Mus musculus Prmt9, Protein arginine N-methyltransferase 9 [Q3U3W5]

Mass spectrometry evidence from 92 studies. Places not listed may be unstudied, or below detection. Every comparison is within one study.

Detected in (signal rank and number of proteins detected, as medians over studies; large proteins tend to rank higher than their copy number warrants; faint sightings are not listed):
spermatocytes: no. 2600 of 7000 (1 study)
γδT17 cells: no. 2500 of 6100 (1 study)
muscle stem cells: no. 2700 of 6900 (1 study)
mini-oocytes: no. 2600 of 6000 (1 study)
spermatogonia: no. 2700 of 5900 (2 studies, 2000 to 3300)
embryonic stem cells: no. 2900 of 6400 (6 studies, 2300 to 5600)
colon epithelial cells: no. 3200 of 7700 (1 study)
lung adenocarcinoma cells: no. 2700 of 5500 (1 study)
IMG microglial cells: no. 3300 of 8100 (1 study)
microglia: no. 3300 of 7800 (2 studies, 3300 to 3400)
B cells: no. 3200 of 6800 (2 studies, 2300 to 4000)
embryo head: no. 3500 of 7400 (1 study)
neural progenitor cells: no. 3300 of 6300 (1 study)
MH22a cells: no. 3300 of 6300 (1 study)
ML-1 cells: no. 3500 of 7000 (1 study)
bone marrow-derived macrophages: no. 3900 of 7800 (1 study)
blood progenitor cells: no. 4100 of 8300 (1 study)
testis: no. 4300 of 8600 (3 studies, 1900 to 4900)
activated B cells: no. 4100 of 7800 (2 studies, 3600 to 4600)
soleus muscle: no. 3300 of 5100 (2 studies, 3100 to 3600)
neuroblastoma tumor: no. 4300 of 8200 (2 studies, 2800 to 5800)
Ba/F3 cells: no. 3500 of 5300 (2 studies, 3300 to 3600)
hippocampus: no. 4500 of 8400 (1 study)
C2C12 cells: no. 4300 of 7200 (1 study)
anterior presomitic mesoderm: no. 4300 of 7500 (1 study)
diaphragm: no. 4000 of 6100 (1 study)
cytotoxic T cells: no. 4100 of 6600 (1 study)
somites: no. 4400 of 7500 (1 study)
ovary: no. 4600 of 7900 (1 study)
hypothalamus: no. 4100 of 6300 (2 studies, 3900 to 4300)
spinal cord: no. 4300 of 6900 (1 study)
embryonic fibroblasts: no. 4300 of 6900 (5 studies, 3000 to 5900)
podocytes: no. 4500 of 7400 (1 study)
Th2 cells: no. 4500 of 7200 (2 studies, 3900 to 5000)
B16-F10 cells: no. 4600 of 7400 (1 study)
round spermatids: no. 4500 of 7000 (1 study)
CD8+ T cells: no. 4500 of 6900 (4 studies, 4000 to 4500)
liver: no. 4600 of 7500 (10 studies, middle half 3300 to 5700)
CD4+ T cells: no. 4700 of 7400 (3 studies, 4300 to 4800)
NIH-3T3 cells: no. 4500 of 6800 (1 study)
posterior presomitic mesoderm: no. 4800 of 7400 (1 study)
striatum: no. 5100 of 8300 (2 studies, 4800 to 5500)
BV-2 cells: no. 4700 of 7100 (2 studies, 4200 to 5300)
kidney: no. 5500 of 9400 (2 studies, 4600 to 6300)
brain: no. 4800 of 6900 (5 studies, 3500 to 5600)
T cells: no. 5100 of 7400 (1 study)
colon: no. 5800 of 9400 (2 studies, 5100 to 6500)
spinal cord macrophages: no. 5500 of 8400 (1 study)
spleen: no. 5600 of 8600 (3 studies, 3500 to 5600)
thalamus: no. 5900 of 8800 (1 study)
glomeruli: no. 6500 of 9700 (1 study)
lung: no. 6600 of 9700 (1 study)

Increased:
day 3 vs day 0 of reprogramming, wild-type [mouse embryonic fibroblasts and early iPSC colonies during reprogramming with Yamanaka factors]: 2.3-fold (n=3)
day 3 vs day 0 of reprogramming, CYLD-deficient [mouse embryonic fibroblasts and early iPSC colonies during reprogramming with Yamanaka factors]: 1.6-fold (n=3)
24 h of epiblast-like cell induction vs untreated [mouse embryonic stem cells (E14TG2a) differentiated towards epiblast-like cells]: 3.4-fold (n=4)
48 h of epiblast-like cell induction vs untreated [mouse embryonic stem cells (E14TG2a) differentiated towards epiblast-like cells]: 2.5-fold (n=4)
72 h of epiblast-like cell induction vs untreated [mouse embryonic stem cells (E14TG2a) differentiated towards epiblast-like cells]: 2.6-fold (n=4)
epiblast-like stem cells (72 h) vs 2iL ground state [mouse E14Tg2a embryonic stem cells]: 1.9-fold (n=3)
epiblast-like cells (48 h differentiation) vs naive embryonic stem cells, both wild type [epiblast-like cells differentiated for 48 h from mouse J1 embryonic stem cells vs naive mouse J1 embryonic stem cells cultured in 2i/LIF]: 1.6-fold (n=3)
4F mini-oocytes (day 21) vs in vivo fully grown oocytes [oocyte-like cells (mini-oocytes) induced in culture from mouse embryonic stem cells vs fully grown oocytes collected from ovaries of mice]: 11-fold (n=3)
8F mini-oocytes (day 21) vs in vivo fully grown oocytes [oocyte-like cells (mini-oocytes) induced in culture from mouse embryonic stem cells vs fully grown oocytes collected from ovaries of mice]: 8.1-fold (n=3)

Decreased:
activated vs naive [primary B cells from mouse lymph nodes]: 2.2-fold (n=3)
anti-IgM + anti-CD40 (40 h) vs naive [B cells purified from lymph nodes of adult C57BL/6 mice]: 1.6-fold (n=3)
CYLD-deficient vs wild-type, day 4 of reprogramming [mouse embryonic fibroblasts and early iPSC colonies during reprogramming with Yamanaka factors]: 1.5-fold (n=3)
cycloheximide (12 h) vs untreated (12 h) [cultured early preimplantation embryos of mice]: quantified only in Control 12 h (n=2)
hepatocyte Tsc1 knockout with RagA GTP vs wild type [livers of adult female mice after 24 h fasting]: 1.3-fold (n=4)
postnatal day 15 vs day 10 [oocytes isolated from mouse ovaries]: 2.2-fold (n=6)
zygotene vs leptotene spermatocytes [sorted male germ cells from mouse testis]: 3.3-fold (n=3)

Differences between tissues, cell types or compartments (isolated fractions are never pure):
nucleus vs cytosol [mouse neural stem cells]: 2.5-fold lower (n=4)